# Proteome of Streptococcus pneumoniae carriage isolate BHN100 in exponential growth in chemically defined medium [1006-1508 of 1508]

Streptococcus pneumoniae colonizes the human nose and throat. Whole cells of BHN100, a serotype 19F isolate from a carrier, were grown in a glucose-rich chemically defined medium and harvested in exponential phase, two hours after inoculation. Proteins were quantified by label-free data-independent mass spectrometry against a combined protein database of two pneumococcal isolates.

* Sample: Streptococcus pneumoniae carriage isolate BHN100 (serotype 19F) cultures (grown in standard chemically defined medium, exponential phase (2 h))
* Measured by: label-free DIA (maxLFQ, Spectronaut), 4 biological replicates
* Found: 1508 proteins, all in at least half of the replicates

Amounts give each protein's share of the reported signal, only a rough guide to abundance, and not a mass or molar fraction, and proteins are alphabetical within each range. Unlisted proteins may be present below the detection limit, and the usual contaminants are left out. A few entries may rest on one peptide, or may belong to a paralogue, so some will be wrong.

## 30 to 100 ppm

| Gene or accession | Protein name |
| --- | --- |
| BHN100_00001 | Serine recombinase PinR |
| BHN100_00003 | hypothetical protein |
| BHN100_00016 | Autolysin |
| BHN100_00048 | PTS system fructose-specific EIIB component |
| BHN100_00058 | hypothetical protein |
| BHN100_00103 | Putative triphosphatase YjbK |
| BHN100_00123 | Alcohol dehydrogenase 1 |
| BHN100_00134 | DNA polymerase III PolC-type |
| BHN100_00138 | 23S rRNA (uracil-C(5))-methyltransferase RlmCD |
| BHN100_00147 | DNA replication protein DnaD |
| BHN100_00159 | Ferredoxin--NADP reductase 2 |
| BHN100_00168 | Ferrous-iron efflux pump FieF |
| BHN100_00185 | tRNA1(Val) (adenine(37)-N6)-methyltransferase |
| BHN100_00190 | hypothetical protein |
| BHN100_00191 | UDP-N-acetylmuramoyl-L-alanyl-D-glutamate--L-lysine ligase |
| BHN100_00203 | Inosine-5'-monophosphate dehydrogenase |
| BHN100_00215 | Glycine betaine/proline betaine transport system ATP-binding protein ProV |
| BHN100_00255 | Carbohydrate acetyl esterase/feruloyl esterase |
| BHN100_00275 | hypothetical protein |
| BHN100_00276 | hypothetical protein |
| BHN100_00284 | Beta-galactosidase |
| BHN100_00295 | Thiol-disulfide oxidoreductase ResA |
| BHN100_00296 | Peptide methionine sulfoxide reductase MsrA/MsrB |
| BHN100_00297 | putative response regulatory protein |
| BHN100_00317 | hypothetical protein |
| BHN100_00350 | GTP cyclohydrolase 1 type 2 |
| BHN100_00352 | Calcium-transporting ATPase CtpE |
| BHN100_00354 | hypothetical protein |
| BHN100_00377 | putative ABC transporter ATP-binding protein |
| BHN100_00398 | Leukotoxin export ATP-binding protein LtxB |
| BHN100_00420 | N-acetylgalactosamine-N,N'-diacetylbacillosaminyl-diphospho-undecaprenol 4-alpha-N-acetylgalactosaminyltransferase |
| BHN100_00423 | Bifunctional chorismate mutase/prephenate dehydratase |
| BHN100_00429 | 3-dehydroquinate synthase |
| BHN100_00438 | Spermidine/putrescine-binding periplasmic protein |
| BHN100_00456 | Regulatory protein Spx |
| BHN100_00463 | Phosphatidylglycerol--prolipoprotein diacylglyceryl transferase |
| BHN100_00467 | S-adenosylmethionine:tRNA ribosyltransferase-isomerase |
| BHN100_00501 | hypothetical protein |
| BHN100_00507 | Ultraviolet N-glycosylase/AP lyase |
| BHN100_00511 | Protease HtpX |
| BHN100_00513 | Ribosomal RNA small subunit methyltransferase G |
| BHN100_00516 | hypothetical protein |
| BHN100_00527 | putative bifunctional oligoribonuclease and PAP phosphatase NrnA |
| BHN100_00537 | Beta-carbonic anhydrase 1 |
| BHN100_00550 | ATP-dependent helicase/deoxyribonuclease subunit B |
| BHN100_00551 | ATP-dependent helicase/nuclease subunit A |
| BHN100_00564 | putative amino acid permease YhdG |
| BHN100_00590 | Purine nucleoside phosphorylase DeoD-type |
| BHN100_00593 | Pantothenate kinase |
| BHN100_00613 | Heat-inducible transcription repressor HrcA |
| BHN100_00645 | Putative HMP/thiamine import ATP-binding protein YkoD |
| BHN100_00647 | tRNA (cytidine(34)-2'-O)-methyltransferase |
| BHN100_00655 | Beta-N-acetylhexosaminidase |
| BHN100_00663 | Cystathionine gamma-synthase/O-acetylhomoserine (thiol)-lyase |
| BHN100_00665 | RNA polymerase-associated protein RapA |
| BHN100_00708 | hypothetical protein |
| BHN100_00709 | Urocanate reductase |
| BHN100_00730 | Putative D-alanyl-D-alanine carboxypeptidase |
| BHN100_00740 | Maltose regulon regulatory protein MalI |
| BHN100_00742 | DNA polymerase III PolC-type |
| BHN100_00755 | tRNA 5-hydroxyuridine methyltransferase |
| BHN100_00758 | putative S-adenosyl-L-methionine-dependent methyltransferase TehB |
| BHN100_00786 | hypothetical protein |
| BHN100_00808 | Segregation and condensation protein B |
| BHN100_00814 | Petrobactin import system permease protein YclN |
| BHN100_00817 | hypothetical protein |
| BHN100_00825 | HTH-type transcriptional regulator AdhR |
| BHN100_00826 | Alcohol dehydrogenase |
| BHN100_00827 | HTH-type transcriptional regulator LacR |
| BHN100_00828 | Galactokinase |
| BHN100_00852 | Catabolite control protein A |
| BHN100_00856 | Anthranilate phosphoribosyltransferase |
| BHN100_00867 | hypothetical protein |
| BHN100_00869 | PTS system cellobiose-specific EIIA component |
| BHN100_00872 | Formylglycine-generating enzyme |
| BHN100_00922 | Ribonuclease P protein component |
| BHN100_00946 | putative nicotinate-nucleotide pyrophosphorylase [carboxylating] |
| BHN100_00954 | hypothetical protein |
| BHN100_00956 | Ribosomal RNA small subunit methyltransferase H |
| BHN100_00960 | putative ATP-dependent Clp protease ATP-binding subunit |
| BHN100_00974 | hypothetical protein |
| BHN100_01013 | Bacitracin export permease protein BceB |
| BHN100_01052 | hypothetical protein |
| BHN100_01065 | scyllo-inositol 2-dehydrogenase (NAD(+)) |
| BHN100_01074 | tRNA(Ile)-lysidine synthase |
| BHN100_01106 | Stage 0 sporulation protein J |
| BHN100_01108 | Ribosomal RNA large subunit methyltransferase H |
| BHN100_01118 | hypothetical protein |
| BHN100_01129 | Energy-coupling factor transporter ATP-binding protein EcfA2 |
| BHN100_01138 | hypothetical protein |
| BHN100_01139 | Glycerol kinase |
| BHN100_01140 | Alpha-glycerophosphate oxidase |
| BHN100_01148 | Carboxynorspermidine/carboxyspermidine decarboxylase |
| BHN100_01155 | Lipoprotein signal peptidase |
| BHN100_01158 | Glutamate 5-kinase 1 |
| BHN100_01161 | Thymidylate kinase |
| BHN100_01162 | hypothetical protein |
| BHN100_01188 | hypothetical protein |
| BHN100_01192 | Thymidine kinase |
| BHN100_01201 | Ferrochelatase |
| BHN100_01207 | hypothetical protein |
| BHN100_01217 | Arginine deiminase |
| BHN100_01230 | PTS system fructose-specific EIIB component |
| BHN100_01259 | Vitamin B12 import ATP-binding protein BtuD |
| BHN100_01280 | Ribosomal RNA small subunit methyltransferase A |
| BHN100_01288 | Pyruvate formate-lyase-activating enzyme |
| BHN100_01295 | Phosphopantetheine adenylyltransferase |
| BHN100_01305 | Nucleoside diphosphate kinase |
| BHN100_01326 | Farnesyl diphosphate synthase |
| BHN100_01329 | Uridine kinase |
| BHN100_01348 | L-arabinose transport system permease protein AraQ |
| BHN100_01352 | Putative N-acetylmannosamine-6-phosphate 2-epimerase |
| BHN100_01362 | Cephalosporin-C deacetylase |
| BHN100_01364 | ATP-dependent DNA helicase RecG |
| BHN100_01389 | PTS system trehalose-specific EIIBC component |
| BHN100_01401 | Ribosomal RNA small subunit methyltransferase B |
| BHN100_01418 | Phosphoglycolate phosphatase |
| BHN100_01442 | hypothetical protein |
| BHN100_01455 | Putative NrdI-like protein |
| BHN100_01460 | 6,7-dimethyl-8-ribityllumazine synthase |
| BHN100_01481 | hypothetical protein |
| BHN100_01482 | Anaerobic ribonucleoside-triphosphate reductase |
| BHN100_01483 | hypothetical protein |
| BHN100_01507 | Protein translocase subunit SecY |
| BHN100_01526 | Sorbitol operon regulator |
| BHN100_01531 | Fructose-6-phosphate aldolase 1 |
| BHN100_01532 | Glycerol dehydrogenase |
| BHN100_01557 | hypothetical protein |
| BHN100_01582 | Ribosome-binding factor A |
| BHN100_01585 | hypothetical protein |
| BHN100_01588 | hypothetical protein |
| BHN100_01609 | hypothetical protein |
| BHN100_01656 | Aminopyrimidine aminohydrolase |
| BHN100_01661 | Transcriptional repressor CopY |
| BHN100_01676 | HTH-type transcriptional regulator EthR |
| BHN100_01690 | PTS system glucose-specific EIICBA component |
| BHN100_01741 | putative ABC transporter ATP-binding protein YknY |
| BHN100_01755 | Inner membrane protein YbaN |
| BHN100_01768 | Ribonuclease 3 |
| BHN100_01779 | putative N-acetyltransferase YjaB |
| BHN100_01826 | Type-1 restriction enzyme EcoKI specificity protein |
| BHN100_01840 | Adaptive-response sensory-kinase SasA |
| BHN100_01872 | Histidine protein kinase SaeS |
| BHN100_01878 | hypothetical protein |
| BHN100_01886 | Undecaprenyl-phosphate 4-deoxy-4-formamido-L-arabinose transferase |
| BHN100_01892 | hypothetical protein |
| BHN100_01893 | hypothetical protein |
| BHN100_01895 | Arginine-binding extracellular protein ArtP |
| BHN100_01898 | hypothetical protein |
| BHN100_01906 | hypothetical protein |
| BHN100_01916 | Amidophosphoribosyltransferase |
| BHN100_01929 | PTS system sorbose-specific EIIB component |
| BHN100_01933 | Putative tagatose-6-phosphate ketose/aldose isomerase |
| BHN100_01934 | Aldose 1-epimerase |
| BHN100_01949 | hypothetical protein |
| BHN100_01965 | hypothetical protein |
| BHN100_01979 | Homoserine kinase |
| BHN100_01980 | Phosphomevalonate kinase |
| BHN100_01983 | Sensor histidine kinase LiaS |
| BHN100_02017 | Transcription antitermination protein NusB |
| BHN100_02034 | Glutamine transport ATP-binding protein GlnQ |
| BHN100_02063 | Phosphate import ATP-binding protein PstB 3 |
| BHN100_02083 | Immunoglobulin A1 protease |
| BHN100_02091 | IMPACT family member YigZ |
| BHN418_00298 | hypothetical protein |
| BHN418_00328 | hypothetical protein |
| BHN418_01101 | Putative endo-beta-N-acetylglucosaminidase |
| BHN418_01135 | hypothetical protein |
| BHN418_01285 | Transcriptional regulatory protein DegU |

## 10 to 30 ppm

| Gene or accession | Description |
| --- | --- |
| BHN100_00034 | hypothetical protein |
| BHN100_00036 | hypothetical protein |
| BHN100_00037 | Oligosaccharide 4-alpha-D-glucosyltransferase |
| BHN100_00059 | putative HTH-type transcriptional regulator |
| BHN100_00088 | Multiple sugar-binding protein |
| BHN100_00097 | putative siderophore transport system ATP-binding protein YusV |
| BHN100_00114 | Adaptive-response sensory-kinase SasA |
| BHN100_00137 | Regulatory protein RecX |
| BHN100_00140 | V-type sodium ATPase subunit B |
| BHN100_00141 | V-type sodium ATPase catalytic subunit A |
| BHN100_00143 | V-type sodium ATPase subunit C |
| BHN100_00166 | CCA-adding enzyme |
| BHN100_00232 | Chloramphenicol acetyltransferase |
| BHN100_00233 | hypothetical protein |
| BHN100_00242 | ABC transporter ATP-binding protein NatA |
| BHN100_00252 | Thiamine-phosphate synthase |
| BHN100_00259 | UvrABC system protein C |
| BHN100_00268 | hypothetical protein |
| BHN100_00281 | hypothetical protein |
| BHN100_00302 | 2-succinyl-6-hydroxy-2,4-cyclohexadiene-1-carboxylate synthase |
| BHN100_00330 | Sucrose-6-phosphate hydrolase |
| BHN100_00331 | Lipoprotein LipO |
| BHN100_00361 | Response regulator protein GraR |
| BHN100_00362 | hypothetical protein |
| BHN100_00372 | Manganese import ATP-binding protein ScaC |
| BHN100_00378 | hypothetical protein |
| BHN100_00383 | hypothetical protein |
| BHN100_00389 | hypothetical protein |
| BHN100_00400 | hypothetical protein |
| BHN100_00412 | putative ABC transporter ATP-binding protein |
| BHN100_00435 | Alpha-amylase |
| BHN100_00445 | HTH-type transcriptional regulatory protein GabR |
| BHN100_00459 | hypothetical protein |
| BHN100_00478 | putative protease YdcP |
| BHN100_00493 | hypothetical protein |
| BHN100_00510 | putative ABC transporter ATP-binding protein YheS |
| BHN100_00517 | hypothetical protein |
| BHN100_00570 | hypothetical protein |
| BHN100_00582 | ADP-dependent (S)-NAD(P)H-hydrate dehydratase |
| BHN100_00621 | ABC-type transporter ATP-binding protein EcsA |
| BHN100_00634 | N-acetylglucosamine repressor |
| BHN100_00635 | Lichenan permease IIC component |
| BHN100_00642 | Adenosyl-chloride synthase |
| BHN100_00649 | hypothetical protein |
| BHN100_00664 | Cystathionine beta-lyase PatB |
| BHN100_00666 | hypothetical protein |
| BHN100_00704 | hypothetical protein |
| BHN100_00715 | hypothetical protein |
| BHN100_00720 | L-cystine import ATP-binding protein TcyC |
| BHN100_00727 | Sugar phosphatase YbiV |
| BHN100_00736 | Spermidine/putrescine import ATP-binding protein PotA |
| BHN100_00741 | hypothetical protein |
| BHN100_00770 | Dihydroorotate dehydrogenase B (NAD(+)), catalytic subunit |
| BHN100_00774 | 50S ribosomal protein L35 |
| BHN100_00844 | Plasmin and fibronectin-binding protein A |
| BHN100_00847 | hypothetical protein |
| BHN100_00848 | Vitamin B12 import ATP-binding protein BtuD |
| BHN100_00871 | Arylsulfatase |
| BHN100_00896 | hypothetical protein |
| BHN100_00920 | hypothetical protein |
| BHN100_00923 | Membrane protein insertase MisCA |
| BHN100_00938 | Aldehyde-alcohol dehydrogenase |
| BHN100_00939 | PTS system oligo-beta-mannoside-specific EIIA component |
| BHN100_00940 | PTS system cellobiose-specific EIIB component |
| BHN100_00942 | 6-phospho-beta-glucosidase GmuD |
| BHN100_00965 | hypothetical protein |
| BHN100_00980 | Leucine-rich protein |
| BHN100_00995 | PTS system beta-glucoside-specific EIIBCA component |
| BHN100_01000 | Lipid II isoglutaminyl synthase (glutamine-hydrolyzing) subunit GatD |
| BHN100_01026 | HTH-type transcriptional regulator RpiR |
| BHN100_01050 | Apulose-4-phosphate transketolase subunit A |
| BHN100_01060 | V-type proton ATPase subunit E |
| BHN100_01062 | hypothetical protein |
| BHN100_01063 | hypothetical protein |
| BHN100_01067 | hypothetical protein |
| BHN100_01075 | hypothetical protein |
| BHN100_01079 | Transcription-repair-coupling factor |
| BHN100_01080 | Peptidyl-tRNA hydrolase |
| BHN100_01083 | hypothetical protein |
| BHN100_01103 | hypothetical protein |
| BHN100_01111 | hypothetical protein |
| BHN100_01124 | putative zinc protease |
| BHN100_01141 | putative glycerol uptake facilitator protein |
| BHN100_01165 | hypothetical protein |
| BHN100_01185 | hypothetical protein |
| BHN100_01190 | Release factor glutamine methyltransferase |
| BHN100_01193 | 2-hydroxymuconate tautomerase |
| BHN100_01215 | hypothetical protein |
| BHN100_01219 | Carbamate kinase 1 |
| BHN100_01221 | Putative dipeptidase |
| BHN100_01235 | Glucitol operon repressor |
| BHN100_01240 | hypothetical protein |
| BHN100_01262 | Transcriptional regulatory protein DesR |
| BHN100_01265 | L-asparaginase 2 |
| BHN100_01275 | hypothetical protein |
| BHN100_01299 | hypothetical protein |
| BHN100_01309 | hypothetical protein |
| BHN100_01343 | Beta-glucoside kinase |
| BHN100_01344 | N-acetylneuraminate lyase |
| BHN100_01349 | Lactose transport system permease protein LacF |
| BHN100_01360 | Sialidase A |
| BHN100_01365 | Alanine racemase |
| BHN100_01377 | FMN reductase |
| BHN100_01381 | HTH-type transcriptional repressor YtrA |
| BHN100_01390 | Sucrose-6-phosphate hydrolase |
| BHN100_01391 | HTH-type transcriptional regulator DegA |
| BHN100_01398 | Inner membrane protein YjjP |
| BHN100_01403 | Primosomal protein N' |
| BHN100_01409 | tRNA(Met) cytidine acetate ligase |
| BHN100_01423 | hypothetical protein |
| BHN100_01432 | Orotidine 5'-phosphate decarboxylase |
| BHN100_01434 | UDP-N-acetylglucosamine--N-acetylmuramyl-(pentapeptide) pyrophosphoryl-undecaprenol N-acetylglucosamine transferase |
| BHN100_01441 | hypothetical protein |
| BHN100_01453 | putative response regulatory protein |
| BHN100_01465 | DNA-3-methyladenine glycosylase 1 |
| BHN100_01472 | Regulatory protein Spx |
| BHN100_01484 | hypothetical protein |
| BHN100_01530 | Choline trimethylamine-lyase |
| BHN100_01536 | Holliday junction ATP-dependent DNA helicase RuvB |
| BHN100_01540 | hypothetical protein |
| BHN100_01543 | 6-phospho-beta-glucosidase GmuD |
| BHN100_01587 | hypothetical protein |
| BHN100_01590 | hypothetical protein |
| BHN100_01612 | DNA replication protein DnaC |
| BHN100_01631 | hypothetical protein |
| BHN100_01632 | hypothetical protein |
| BHN100_01637 | hypothetical protein |
| BHN100_01659 | Thiamine-phosphate synthase |
| BHN100_01673 | 8-oxo-dGTP diphosphatase |
| BHN100_01731 | DNA polymerase III subunit alpha |
| BHN100_01745 | Endo-alpha-N-acetylgalactosaminidase |
| BHN100_01747 | hypothetical protein |
| BHN100_01796 | Transcription antiterminator LicT |
| BHN100_01798 | PTS system lactose-specific EIICB component |
| BHN100_01799 | 6-phospho-beta-galactosidase |
| BHN100_01814 | 1,4-alpha-glucan branching enzyme GlgB |
| BHN100_01839 | hypothetical protein |
| BHN100_01869 | Pullulanase |
| BHN100_01871 | Response regulator SaeR |
| BHN100_01883 | hypothetical protein |
| BHN100_01890 | L-serine dehydratase, beta chain |
| BHN100_01926 | Beta-N-acetylhexosaminidase |
| BHN100_01930 | hypothetical protein |
| BHN100_01939 | Purine nucleoside phosphorylase DeoD-type |
| BHN100_02000 | hypothetical protein |
| BHN100_02036 | hypothetical protein |
| BHN100_02044 | hypothetical protein |
| BHN100_02058 | Alkaline phosphatase synthesis transcriptional regulatory protein PhoP |
| BHN100_02062 | hypothetical protein |
| BHN100_02070 | 5-formyltetrahydrofolate cyclo-ligase |
| BHN418_00128 | hypothetical protein |
| BHN418_00354 | 2-[(L-alanin-3-ylcarbamoyl)methyl]-2-hydroxybutanedioate decarboxylase |
| BHN418_00355 | hypothetical protein |
| BHN418_00499 | hypothetical protein |
| BHN418_00537 | Tyrosine-protein phosphatase CpsB |
| BHN418_00538 | putative capsular polysaccharide biosynthesis protein YwqC |
| BHN418_00541 | General stress protein A |
| BHN418_00544 | hypothetical protein |
| BHN418_00575 | hypothetical protein |
| BHN418_00820 | hypothetical protein |
| BHN418_01165 | putative siderophore transport system permease protein YfhA |
| BHN418_01251 | hypothetical protein |
| BHN418_01252 | Immunoglobulin A1 protease |
| BHN418_01291 | hypothetical protein |
| BHN418_01295 | Vitamin B12 import ATP-binding protein BtuD |
| BHN418_01320 | hypothetical protein |
| BHN418_01778 | hypothetical protein |
| BHN418_01783 | Primosomal protein DnaI |
| BHN418_01829 | UDP-N-acetylglucosamine--peptide N-acetylglucosaminyltransferase GtfA subunit |
| BHN418_01853 | hypothetical protein |
| BHN418_01913 | Type-2 restriction enzyme DpnII |
| BHN418_02012 | hypothetical protein |

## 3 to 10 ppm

| Gene or accession | Description |
| --- | --- |
| BHN100_00012 | Toxin PezT |
| BHN100_00019 | DNA replication and repair protein RecF |
| BHN100_00033 | hypothetical protein |
| BHN100_00043 | 2-dehydro-3-deoxygluconokinase |
| BHN100_00044 | hypothetical protein |
| BHN100_00045 | 2-dehydro-3-deoxy-D-gluconate 5-dehydrogenase |
| BHN100_00047 | Unsaturated chondroitin disaccharide hydrolase |
| BHN100_00085 | Sucrose phosphorylase |
| BHN100_00188 | hypothetical protein |
| BHN100_00192 | Lipid II flippase MurJ |
| BHN100_00258 | hypothetical protein |
| BHN100_00279 | hypothetical protein |
| BHN100_00282 | PTS system galactitol-specific EIIC component |
| BHN100_00290 | Ribosomal RNA small subunit methyltransferase H |
| BHN100_00298 | Sensor histidine kinase YehU |
| BHN100_00303 | Putative endo-beta-N-acetylglucosaminidase |
| BHN100_00360 | Sensor histidine kinase GraS |
| BHN100_00514 | Uracil permease |
| BHN100_00520 | hypothetical protein |
| BHN100_00556 | 3-beta-hydroxycholanate 3-dehydrogenase (NAD(+)) 2 |
| BHN100_00622 | hypothetical protein |
| BHN100_00623 | hypothetical protein |
| BHN100_00662 | Multidrug resistance ABC transporter ATP-binding and permease protein |
| BHN100_00802 | Glutamate racemase |
| BHN100_00842 | UDP-glucose:undecaprenyl-phosphate glucose-1-phosphate transferase |
| BHN100_00862 | hypothetical protein |
| BHN100_01020 | hypothetical protein |
| BHN100_01030 | Putative glutamine amidotransferase |
| BHN100_01053 | hypothetical protein |
| BHN100_01058 | Autolysin |
| BHN100_01061 | V-type sodium ATPase subunit K |
| BHN100_01066 | Sialidase B |
| BHN100_01123 | hypothetical protein |
| BHN100_01220 | hypothetical protein |
| BHN100_01224 | Alcohol dehydrogenase 2 |
| BHN100_01225 | L-fucose isomerase |
| BHN100_01227 | hypothetical protein |
| BHN100_01228 | PTS system mannose-specific EIID component |
| BHN100_01233 | L-fuculose phosphate aldolase |
| BHN100_01336 | hypothetical protein |
| BHN100_01351 | PTS system glucose-specific EIICBA component |
| BHN100_01353 | putative oxidoreductase YjhC |
| BHN100_01357 | hypothetical protein |
| BHN100_01371 | Bacitracin transport ATP-binding protein BcrA |
| BHN100_01407 | Toxin YoeB |
| BHN100_01599 | hypothetical protein |
| BHN100_01623 | hypothetical protein |
| BHN100_01691 | Maltose 6'-phosphate phosphatase |
| BHN100_01721 | hypothetical protein |
| BHN100_01724 | putative protein YbbA |
| BHN100_01749 | hypothetical protein |
| BHN100_01844 | Sulfate/thiosulfate import ATP-binding protein CysA |
| BHN100_01880 | hypothetical protein |
| BHN100_01882 | hypothetical protein |
| BHN100_01901 | Chromosome partition protein Smc |
| BHN100_01931 | PTS system mannose-specific EIID component |
| BHN100_02031 | hypothetical protein |
| BHN100_02046 | hypothetical protein |
| BHN100_02060 | Phosphate-binding protein PstS 2 |
| BHN100_02064 | Phosphate-specific transport system accessory protein PhoU |
| BHN418_00352 | Coenzyme A biosynthesis bifunctional protein CoaBC |
| BHN418_00371 | hypothetical protein |
| BHN418_00501 | hypothetical protein |
| BHN418_00503 | hypothetical protein |
| BHN418_00540 | hypothetical protein |
| BHN418_00542 | hypothetical protein |
| BHN418_00642 | hypothetical protein |
| BHN418_00643 | hypothetical protein |
| BHN418_00696 | hypothetical protein |
| BHN418_00817 | hypothetical protein |
| BHN418_00887 | hypothetical protein |
| BHN418_01034 | hypothetical protein |
| BHN418_01181 | Aminoglycoside N(6')-acetyltransferase type 1 |
| BHN418_01294 | hypothetical protein |
| BHN418_01329 | PTS system lactose-specific EIICB component |
| BHN418_01688 | tRNA (adenine(22)-N(1))-methyltransferase |
| BHN418_01777 | hypothetical protein |
| BHN418_01994 | hypothetical protein |
| BHN418_02107 | hypothetical protein |

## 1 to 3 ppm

| Id | Protein name |
| --- | --- |
| BHN100_00110 | Peptidoglycan glycosyltransferase RodA |
| BHN100_00139 | V-type sodium ATPase subunit D |
| BHN100_00291 | hypothetical protein |
| BHN100_00399 | Protease 2 |
| BHN100_00500 | hypothetical protein |
| BHN100_00668 | hypothetical protein |
| BHN100_00759 | SsrA-binding protein |
| BHN100_00799 | hypothetical protein |
| BHN100_00831 | Type-2 restriction enzyme DpnI |
| BHN100_00846 | hypothetical protein |
| BHN100_00941 | Lichenan permease IIC component |
| BHN100_00959 | Phospho-N-acetylmuramoyl-pentapeptide-transferase |
| BHN100_00964 | Acyl carrier protein |
| BHN100_01049 | Apulose-4-phosphate transketolase subunit B |
| BHN100_01055 | hypothetical protein |
| BHN100_01261 | Sensor histidine kinase DesK |
| BHN100_01347 | Toxin-antitoxin biofilm protein TabA |
| BHN100_01372 | hypothetical protein |
| BHN100_01462 | Riboflavin synthase |
| BHN100_01528 | PTS system oligo-beta-mannoside-specific EIIB component |
| BHN100_01618 | hypothetical protein |
| BHN100_01847 | hypothetical protein |
| BHN100_01861 | 8-oxo-dGTP diphosphatase |
| BHN100_01884 | hypothetical protein |
| BHN100_01899 | Lactococcin-G-processing and transport ATP-binding protein LagD |
| BHN100_01900 | hypothetical protein |
| BHN100_01928 | Beta-galactosidase |
| BHN100_02078 | 23S rRNA (guanine(745)-N(1))-methyltransferase |
| BHN418_00124 | hypothetical protein |
| BHN418_00350 | hypothetical protein |
| BHN418_00370 | hypothetical protein |
| BHN418_00500 | hypothetical protein |
| BHN418_00539 | Tyrosine-protein kinase CpsD |
| BHN418_00543 | hypothetical protein |
| BHN418_00615 | Sorbitol dehydrogenase |
| BHN418_01296 | hypothetical protein |
| BHN418_01692 | Transketolase |
| BHN418_01784 | hypothetical protein |
| BHN418_01915 | Modification methylase DpnIIA |

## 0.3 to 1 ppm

| Id | Protein name |
| --- | --- |
| BHN100_00076 | DNA repair protein RecO |
| BHN100_00661 | Multidrug resistance ABC transporter ATP-binding/permease protein BmrA |
| BHN100_00776 | hypothetical protein |
| BHN100_00994 | Aryl-phospho-beta-D-glucosidase BglH |
| BHN100_01216 | hypothetical protein |
| BHN100_01424 | hypothetical protein |
| BHN100_01797 | PTS system lactose-specific EIIA component |
| BHN418_00886 | hypothetical protein |
| BHN418_01271 | hypothetical protein |
| BHN418_01373 | Mycothiol acetyltransferase |
| BHN418_01690 | hypothetical protein |
| BHN418_01828 | UDP-N-acetylglucosamine--peptide N-acetylglucosaminyltransferase stabilizing protein GtfB |
| BHN418_01836 | UDP-N-acetylglucosamine--peptide N-acetylglucosaminyltransferase stabilizing protein GtfB |
| BHN418_01852 | hypothetical protein |

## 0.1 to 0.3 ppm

| Gene or accession | Name |
| --- | --- |
| BHN100_00376 | hypothetical protein |
| BHN100_00567 | hypothetical protein |
| BHN100_00568 | hypothetical protein |
| BHN100_00640 | Trk system potassium uptake protein TrkG |
| BHN100_00675 | ATP synthase subunit a |
| BHN100_00749 | hypothetical protein |
| BHN100_00771 | Dihydroorotate dehydrogenase B (NAD(+)), electron transfer subunit |
| BHN100_00777 | ABC transporter ATP-binding protein NatA |
| BHN100_00789 | hypothetical protein |
| BHN100_01458 | putative HTH-type transcriptional regulator |
| BHN100_01617 | hypothetical protein |
| BHN100_01649 | hypothetical protein |
| BHN100_01752 | Arginine regulator |
| BHN100_01902 | hypothetical protein |
| BHN418_00286 | Argininosuccinate synthase |
| BHN418_00356 | hypothetical protein |
| BHN418_00879 | hypothetical protein |
| BHN418_01025 | hypothetical protein |
| BHN418_01038 | hypothetical protein |
| BHN418_01466 | putative ABC transporter ATP-binding protein |
| BHN418_01529 | hypothetical protein |
| BHN418_01626 | hypothetical protein |
| BHN418_01835 | Glucosyltransferase 3 |
| BHN418_02072 | Transcriptional regulatory protein DesR |

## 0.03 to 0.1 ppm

| Id | Protein |
| --- | --- |
| BHN100_00473 | hypothetical protein |
| BHN100_01373 | hypothetical protein |
| BHN100_01452 | putative sensor-like histidine kinase |
| BHN418_00116 | hypothetical protein |
| BHN418_01089 | Acetyltransferase |
| BHN418_01293 | hypothetical protein |